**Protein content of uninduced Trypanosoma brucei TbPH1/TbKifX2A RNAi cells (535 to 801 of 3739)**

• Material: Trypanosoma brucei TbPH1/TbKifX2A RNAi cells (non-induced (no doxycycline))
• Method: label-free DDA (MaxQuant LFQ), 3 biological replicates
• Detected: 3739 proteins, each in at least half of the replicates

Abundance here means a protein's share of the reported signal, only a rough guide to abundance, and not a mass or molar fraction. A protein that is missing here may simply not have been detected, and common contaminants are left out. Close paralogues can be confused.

• Tb927.8.6430 (hypothetical protein, conserved); 0.03%
• Tb927.3.1030 (RNA-binding protein); 0.03%
• Tb927.11.11690 (Vacuolar proton pump subunit B, putative); 0.03%
• Tb927.11.7350 (Histone H2B variant V); 0.03%
• Tb927.10.3660 (aspartate aminotransferase); 0.03%
• Tb927.8.8330 (calpain, putative); 0.03%
• Tb927.10.280 (cytochrome oxidase subunit VI); 0.03%
• Tb927.7.2100 (GMP synthase); 0.03%
• Tb927.10.1450 (Centrin arm-associated protein 1); 0.03%
• Tb927.11.15420 (eukaryotic translation initiation factor 3 subunit k); 0.03%
• Tb927.11.15100; 0.03%
• Tb927.11.7060 (acidocalcisomal pyrophosphatase); 0.03%
• Tb927.11.8050 (Sas10/Utp3/C1D family/Sas10 C-terminal domain containing protein, putative); 0.03%
• Tb927.6.1110 (ubiquitin carboxyl-terminal hydrolase, putative); 0.029%
• Tb927.7.3410 (centrin-4); 0.029%
• Tb927.11.6160 (eukaryotic release factor 3, putative); 0.029%
• Tb927.5.800 (casein kinase I, isoform 2); 0.029%
• Tb927.3.3460 (succinate dehydrogenase flavoprotein subunit, putative); 0.029%
• Tb927.10.11030 (Archaic translocase of outer membrane 11 kDa subunit); 0.029%
• Tb927.3.4680 (RAB GDP dissociation inhibitor alpha, putative); 0.029%
• Tb927.4.4040 (hypothetical protein, conserved); 0.029%
• Tb927.3.3190 (Serine/threonine-protein kinase NEK7, putative); 0.029%
• Tb927.7.7500 (thymine-7-hydroxylase, putative); 0.029%
• Tb927.9.7470 (purine nucleoside transporter); 0.029%
• Tb927.9.9670 (proteasome alpha 1 subunit, putative); 0.029%
• Tb927.11.11590 (Eukaryotic translation initiation factor 3 subunit E); 0.029%
• Tb927.3.3130 (Present in the outer mitochondrial membrane proteome 24); 0.029%
• Tb927.5.2940 (stress-induced protein sti1, putative); 0.029%
• Tb927.7.3500 (Prostaglandin E synthase); 0.029%
• Tb927.5.1660 (pyruvate dehydrogenase phosphatase, putative); 0.028%
• Tb927.6.1880 (aspartyl-tRNA synthetase, putative); 0.028%
• Tb927.6.400 (peptidase M20/M25/M40, putative); 0.028%
• Tb927.11.15450 (Basal body protein); 0.028%
• Tb927.10.9570 (paraflagellar rod component, putative); 0.028%
• Tb927.2.3780 (translation initiation factor IF-2, putative); 0.028%
• Tb927.8.1550 (paraflagellar rod component, putative); 0.028%
• Tb927.8.1510 (ATP-dependent RNA helicase DBP2B, putative); 0.028%
• Tb927.4.750 (50S ribosomal protein L7Ae, putative); 0.028%
• Tb927.10.2350 (pyruvate dehydrogenase complex E3 binding protein, putative); 0.028%
• Tb927.9.5040 (cAMP-specific phosphodiesterase); 0.028%
• Tb927.3.1410 (cytochrome oxidase subunit VII); 0.028%
• Tb927.3.5370 (hypothetical protein, conserved); 0.027%
• Tb927.3.2180 (Mitochondrial ATP synthase subunit, putative); 0.027%
• Tb927.3.700 (hypothetical protein, conserved); 0.027%
• Tb927.6.2880 (kinesin, putative); 0.027%
• Tb927.7.2590 (prefoldin, putative); 0.027%
• Tb927.11.6130 (SKP1-like protein); 0.027%
• Tb927.11.15150 (1-acyl-sn-glycerol-3-phosphate acyltransferase, putative); 0.027%
• Tb927.9.8450 (UMP/CMP kinase); 0.027%
• Tb927.4.1080 (V-type ATPase, A subunit, putative); 0.027%
• Tb927.11.14780 (phosphomannose isomerase); 0.027%
• Tb927.8.2630 (kinesin-C); 0.027%
• Tb927.11.720 (Uncharacterized protein); 0.027%
• Tb927.8.3690 (isocitrate dehydrogenase); 0.027%
• Tb927.9.7000 (methyltransferase domain containing protein, putative); 0.027%
• Tb927.10.1720 (ATP-dependent DEAD/H RNA helicase, putative); 0.027%
• Tb927.8.7530 (3,2-trans-enoyl-CoA isomerase, mitochondrial precursor, putative); 0.027%
• Tb927.11.6210 (Lanosterol 14-alpha demethylase); 0.027%
• Tb927.8.1440 (maoC-like dehydratase, putative); 0.027%
• Tb927.5.3210 (small ubiquitin-related modifier); 0.027%
• Tb927.3.3410 (aspartyl aminopeptidase, putative); 0.026%
• Tb927.9.9450 (zinc finger protein family member, putative); 0.026%
• Tb927.9.13490 (metallo-peptidase, Clan MG, Family M24); 0.026%
• Tb927.5.2320 (Mak10 subunit, NatC N(alpha)-terminal acetyltransferase, putative); 0.026%
• Tb927.4.1710 (rhodanese-like domain containing protein, putative); 0.026%
• Tb927.10.1510 (CCR4-NOT transcription complex subunit 1); 0.026%
• Tb927.11.1890 (Serine-threonine kinase receptor-associated protein, putative); 0.026%
• Tb927.11.5600 (Archaic Translocase of outer membrane 14 kDa subunit); 0.026%
• Tb927.11.11250 (cytosolic malate dehydrogenase); 0.026%
• Tb927.10.6950 (sterol 24-c-methyltransferase, putative); 0.026%
• Tb927.3.3180 (Nucleoporin NUP98); 0.026%
• Tb927.8.5650 (hypothetical protein, conserved); 0.026%
• Tb927.11.13140 (cytochrome oxidase subunit X); 0.026%
• Tb927.10.15250 (paraflagellar rod component, putative); 0.026%
• Tb927.4.720 (hypothetical protein, conserved); 0.026%
• Tb927.10.4880 (hypothetical protein, conserved); 0.026%
• Tb927.10.16100 (FK506-binding protein (FKBP)-type peptidyl-prolyl isomerase, putative); 0.026%
• Tb927.9.14480 (dynein-associated protein, putative); 0.026%
• Tb927.11.4890 (Cap-specific mRNA (nucleoside-2-O-)-methyltransferase); 0.026%
• Tb927.3.3520 (Present in the outer mitochondrial membrane proteome 25); 0.026%
• Tb11.v5.0655 (trypanosome RHS family, putative); 0.026%
• Tb927.8.2640 (ubiquitin-activating enzyme E1, putative); 0.026%
• Tb927.10.8270 (eukaryotic translation initiation factor 3 subunit c); 0.026%
• Tb927.11.7840 (ribonucleoside-diphosphate reductase large chain); 0.025%
• Tb927.10.15270 (metallo- peptidase, Clan MG, Family M24); 0.025%
• Tb927.2.4370 (trypanothione synthetase); 0.025%
• XAC1 (PBP1-interacting protein XAC1); 0.025%
• Tb927.8.5880 (eukaryotic translation initiation factor 1A, putative); 0.025%
• Tb927.7.4685 (unspecified product); 0.025%
• Tb11.v5.0713 (Retrotransposon hot spot protein 6 (RHS6), putative); 0.025%
• Tb927.11.2245 (hypothetical protein); 0.025%
• Tb927.11.14100 (Double RNA-binding domain containing protein 4); 0.025%
• Tb927.11.14120 (phenylalanyl-tRNA synthetase alpha chain, putative); 0.025%
• Tb927.7.2240 (hypothetical protein, conserved); 0.025%
• Tb927.10.8800 (SUMO-interacting motif-containing protein); 0.025%
• Tb927.8.5640 (putative succinate dehydrogenase subunit); 0.025%
• Tb927.8.4430 (uridine phosphorylase); 0.025%
• Tb927.11.260 (Putative intraflagellar transport protein F6); 0.025%
• Tb927.10.3640 (nuclear transmembrane protein, putative); 0.025%
• Tb927.11.10760 (kinesin-D); 0.025%
• Tb927.11.2470 (metallo-peptidase, Clan MF, Family M17); 0.025%
• Tb927.11.1740 (intraflagellar transport protein 88); 0.024%
• Tb927.3.1690 (Mitochondrial ATP synthase subunit, putative); 0.024%
• Tb927.4.470 (snoRNP protein GAR1, putative); 0.024%
• Tb927.11.4910 (predicted ankyrin repeat family protein); 0.024%
• Tb927.7.3590 (conserved protein); 0.024%
• Tb927.6.1570 (2-hydroxy-3-oxopropionate reductase, putative); 0.024%
• HslU1 (ATP-dependent protease ATPase subunit HslU1); 0.024%
• Tb927.11.9040 (conserved protein); 0.024%
• Tb927.4.4620 (cytochrome oxidase subunit VIII); 0.024%
• Tb927.10.13110 (Outer arm dynein light chain 7); 0.024%
• Tb927.10.11760 (pumilio/PUF RNA binding protein 6); 0.024%
• Tb927.9.11230 (calmodulin-like protein, putative); 0.024%
• Tb927.10.14500 (hypothetical protein, conserved); 0.024%
• Tb927.7.570 (prefoldin, putative); 0.024%
• Tb927.1.3830 (glucose-6-phosphate isomerase, glycosomal); 0.024%
• Tb927.3.5060 (Ankyrin repeats (many copies)/Ankyrin repeats (3 copies), putative); 0.024%
• Tb927.7.3980 (tc40 antigen-like); 0.024%
• Tb927.10.9440 (NADH dehydrogenase); 0.024%
• Tb927.9.8000 (ubiquitin-protein ligase, putative); 0.024%
• Tb927.10.15660 (hypothetical protein, conserved); 0.024%
• Tb927.10.6730 (Plasma-membrane choline transporter, putative); 0.024%
• Tb927.10.8950 (kinetoplast-associated protein 4 isoform 1); 0.024%
• Tb927.10.9190 (isoleucyl-tRNA synthetase, putative); 0.023%
• Tb927.9.9810 (hypothetical protein, conserved); 0.023%
• Tb927.5.3830 (Dihydroorotate dehydrogenase (fumarate)); 0.023%
• Tb927.8.1870 (Golgi/lysosome glycoprotein 1); 0.023%
• Tb927.11.1560 (1,2-Dihydroxy-3-keto-5-methylthiopentene dioxygenase, putative); 0.023%
• Tb927.9.5960 (succinate dehydrogenase iron-sulfur subunit, putative); 0.023%
• Tb927.7.1140 (trypanothione/tryparedoxin dependent peroxidase 3); 0.023%
• Tb927.11.1700 (hypothetical protein, conserved); 0.023%
• Tb927.10.3200 (U2 splicing auxiliary factor, putative); 0.023%
• Tb927.7.2710 (NADH-cytochrome b5 reductase, putative); 0.023%
• Tb927.8.5280 (mitochondrial ribosomal protein s34); 0.023%
• Tb927.10.170 (pseudouridine synthase, Cbf5p); 0.023%
• Tb927.10.3560 (Protein arginine N-methyltransferase 1, prozyme); 0.023%
• Tb927.5.1470 (NADH-cytochrome b5 reductase, putative); 0.023%
• Tb927.11.2140 (cyclic nucleotide-binding domain containing protein, putative); 0.023%
• Tb927.9.5210 (glutaminyl-tRNA synthetase, putative); 0.023%
• Tb927.5.295b (retrotransposon hotspot (RHS) protein 1); 0.023%
• MKT1 (Post-transcriptional regulator MKT1); 0.023%
• Tb927.2.510 (retrotransposon hot spot protein 4 (RHS4), putative); 0.023%
• Tb927.9.7720 (predicted tetratricopeptide repeat protein); 0.023%
• Tb927.6.950 (cysteinyl-tRNA synthetase, putative); 0.023%
• Tb927.10.2620 (CS domain containing protein, putative); 0.023%
• Tb927.10.10830 (RGG-containing protein 2); 0.023%
• Tb927.7.6850 (trans-sialidase); 0.022%
• Tb927.5.950 (monothiol glutaredoxin, putative); 0.022%
• Tb927.8.3060 (metallo-peptidase, Clan MF, Family M17); 0.022%
• Tb927.1.3200 (Suppressor of G2 allele of SKP1, putative); 0.022%
• Tb927.10.6630 (ATP-dependent RNA helicase DBP2A, putative); 0.022%
• Tb927.10.10280 (Microtubule-associated repetitive protein 2); 0.022%
• Tb927.9.15460 (calcium motive p-type ATPase, putative); 0.022%
• Tb927.7.6460 (Defective in exine formation 1 homolog, putative); 0.022%
• Tb927.7.4120 (hypothetical protein, conserved); 0.022%
• Tb927.10.14980 (intraflagellar transport protein 52); 0.022%
• Tb927.11.1330 (Stress responsive A/B Barrel Domain, putative); 0.022%
• Tb927.7.1300 (protein disulfide isomerase, putative); 0.022%
• Tb927.10.4980 (ubiquitin-like protein DSK2, putative); 0.022%
• Tb927.7.5160 (deoxyuridine triphosphatase); 0.022%
• Tb10.v4.0035 (stress-inducible protein STI1-like, putative); 0.022%
• Tb927.9.9630 (TPR repeat/Tetratricopeptide repeat, putative); 0.022%
• Tb927.7.1560 (TPR repeat, putative); 0.022%
• Tb927.4.3450 (Mitochondrial ATP synthase subunit, putative); 0.022%
• Tb927.4.2080 (Coiled-coil and C2 domain-containing protein); 0.022%
• Tb927.2.560 (retrotransposon hot spot protein 4 (RHS4), putative); 0.022%
• Tb927.9.15090 (cytosolic coat protein, putative); 0.022%
• Tb927.5.2090 (kinesin, putative); 0.022%
• Tb927.11.5050 (fumarate hydratase, class I); 0.022%
• Tb927.9.12300 (replication factor C, subunit 3, putative); 0.022%
• Tb927.8.7040 (hypothetical protein, conserved); 0.022%
• Tb927.2.3030 (ATP-dependent Clp protease subunit, heat shock protein 78 (HSP78), putative); 0.022%
• Tb927.11.1820 (translation initiation factor eIF2B delta subunit, putative); 0.022%
• Tb927.9.10560 (Archaic Translocase of outer membrane 19 kDa subunit); 0.022%
• Tb11.v5.0670 (retrotransposon hot spot (RHS) protein, putative); 0.022%
• Tb927.9.5890 (solanesyl-diphosphate synthase, putative); 0.022%
• Tb927.4.2010 (acyl-CoA binding protein, putative); 0.021%
• Tb927.8.2000 (cyclophilin, putative); 0.021%
• Tb927.7.2570 (guide RNA associated protein, GAP2); 0.021%
• Tb927.9.2075 (Flagellum attachment zone protein 44); 0.021%
• Tb927.9.9840 (lipoic acid containing carrier protein, putative); 0.021%
• Tb927.4.430 (proteasome beta 7 subunit); 0.021%
• Tb927.11.2360 (phenylalanyl-tRNA synthetase (beta subunit), putative); 0.021%
• Tb927.9.11050 (4E-interacting protein, putative); 0.021%
• Tb927.9.2760 (EB1-like C-terminal motif containing protein, putative); 0.021%
• Tb927.10.14780 (Canertinib-binding protein kinase 1); 0.021%
• Tb927.11.1430 (Component of motile flagella 2); 0.021%
• Tb927.2.4700 (succinate dehydrogenase subunit); 0.021%
• Tb927.11.16160 (ATP binding protein-like protein); 0.021%
• Tb927.6.2230 (RGG protein); 0.021%
• Tb927.11.10560 (eukaryotic translation initiation factor 4 gamma 4); 0.021%
• Tb927.3.3300 (Flagellum attachment zone protein 19); 0.021%
• Tb927.6.4540 (3-hydroxy-3-methylglutaryl-CoA reductase, putative); 0.021%
• Tb927.11.5290 (mitochondrial carrier protein); 0.021%
• Tb927.10.12960 (Ras-related protein Rab5A); 0.021%
• Tb927.3.1590 (mitochondrial RNA binding complex 1 subunit); 0.021%
• Tb927.11.2250 (conserved protein, unknown function); 0.021%
• Tb927.9.6310 (ABC transporter, putative); 0.021%
• Tb927.5.2960 (phosphoribosylpyrophosphate synthetase, putative); 0.021%
• Tb927.6.1580 (polynucleotide kinase 3-phosphatase, putative); 0.021%
• Tb927.2.280 (retrotransposon hot spot protein 2 (RHS2), putative); 0.021%
• Tb927.11.4690 (mitochondrial DNA polymerase I protein B); 0.021%
• Tb927.1.750 (Metal-binding domain-containing protein); 0.02%
• Tb927.5.3170 (ribose-phosphate pyrophosphokinase, putative); 0.02%
• Tb927.9.11940 (replication factor A protein 3, putative); 0.02%
• Tb927.10.3040 (succinate dehydrogenase subunit); 0.02%
• Tb927.11.16615 (Protein of unknown function (DUF2638), putative); 0.02%
• Tb927.10.5030 (ubiquitin/ribosomal protein S27a, putative); 0.02%
• Tb927.1.4310 (Flagellum attachment zone protein 2); 0.02%
• Tb927.2.2160 (paraflagellar rod component, putative); 0.02%
• Tb927.10.9050 (pseudouridine synthase TruD, putative); 0.02%
• Tb927.3.3330 (heat shock protein 20, putative); 0.02%
• Tb927.3.720 (zinc finger protein 3); 0.02%
• Tb927.10.2490 (glucose-6-phosphate 1-dehydrogenase); 0.02%
• Tb927.10.5940 (NEK family Serine/threonine-protein kinase, putative); 0.02%
• Tb927.7.2440 (pyrroline-5-carboxylate reductase, putative); 0.02%
• Tb927.4.1330 (DNA topoisomerase IB, large subunit); 0.02%
• Tb927.4.360 (1,2-Dihydroxy-3-keto-5-methylthiopentene dioxygenase, putative); 0.02%
• Tb927.8.2520 (acetyl-CoA synthetase, putative); 0.02%
• Tb927.6.2700 (small nuclear ribonucleoprotein Sm-E); 0.02%
• PBP1 (PAB1-binding protein 1); 0.02%
• Tb927.10.14490 (hypothetical protein, conserved); 0.02%
• Tb927.7.5340 (cAMP response protein 3); 0.02%
• GSK3 (Glycogen synthase kinase 3); 0.02%
• Tb927.10.10850 (Protein argonaute-1); 0.02%
• Tb927.10.5670 (N-acetyltransferase subunit Nat1, putative); 0.02%
• Tb927.10.15350 (histone H3 variant V); 0.02%
• Tb927.10.12240 (3-ketoacyl-CoA reductase, putative); 0.02%
• Tb927.10.1420 (metallo-peptidase, Clan MG, Family M24); 0.02%
• Tb927.5.3280 (Basal body protein); 0.02%
• Tb927.6.2060 (histidyl-tRNA synthetase); 0.02%
• Tb927.10.13720 (RNA-binding protein 29, putative); 0.02%
• Tb927.11.3750 (NADH-cytochrome b5 reductase, putative); 0.019%
• Tb927.11.7560 (Component of motile flagella 15); 0.019%
• Tb927.1.4280 (PDZ domain-containing protein); 0.019%
• Tb927.10.8540 (chaperone protein DnaJ, putative); 0.019%
• Tb927.11.3490 (hypothetical protein, conserved); 0.019%
• Tb927.3.5350 (hypothetical protein, conserved); 0.019%
• Tb927.9.7550 (adenylosuccinate lyase, putative); 0.019%
• Tb927.6.590 (hypothetical protein, conserved); 0.019%
• Tb927.6.850 (ccr4-not transcription complex subunit 2); 0.019%
• Tb927.11.12040 (Cytochrome c oxidase component, putative); 0.019%
• Tb927.10.2190 (Protein of unknown function (DUF667), putative); 0.019%
• Tb927.3.3560 (U-box domain containing protein, putative); 0.019%
• Tb927.10.1030 (serine peptidase, Clan SC, Family S10); 0.019%
• Tb927.7.4790 (proteasome beta 6 subunit); 0.019%
• Tb927.3.2220 (eukaryotic translation initiation factor 3 subunit j); 0.019%
• Tb927.11.1150 (radial spoke protein 3); 0.019%
• Tb927.8.8300 (amino acid transporter, putative); 0.019%
• Tb927.9.8410 (chaperone protein DnaJ, putative); 0.019%
• Tb927.2.1210 (retrotransposon hot spot protein 4 (RHS4), putative); 0.019%
• Tb927.1.2670 (paralyzed flagella 16); 0.019%
• Tb927.7.1790 (Adenine phosphoribosyltransferase, putative); 0.019%
• Tb11.v5.0394 (hypothetical protein, conserved); 0.019%
• Tb927.8.990 (RNA-binding protein 33 (RNA-binding motif protein 33)); 0.019%
• Tb927.10.14530 (19S proteasome non-atpase subunit 8); 0.019%
• Tb927.9.12110 (6-phosphogluconate dehydrogenase, decarboxylating); 0.019%
• Tb927.8.6038 (ribosomal protein L41, putative); 0.019%
• ELO2 (Fatty acid elongase 2); 0.019%
• Tb927.11.4210 (U-box domain containing protein, putative); 0.019%
• Tb927.10.8200 (Ribosomal protein L1p/L10e family, putative); 0.019%
• Tb927.11.11080 (Nucleoporin NUP149); 0.019%
• Tb927.6.4630 (kinetoplastid-specific phospho-protein phosphatase, putative); 0.019%
• Tb927.7.4700 (WD domain, G-beta repeat, putative); 0.019%
• Tb927.11.2430 (Cytoplasmic dynein 2 heavy chain (DYNC2H2), putative); 0.019%
• Tb927.8.4330 (small GTP-binding protein Rab11); 0.019%
• Tb927.9.13380 (Autophagy-related protein 24); 0.019%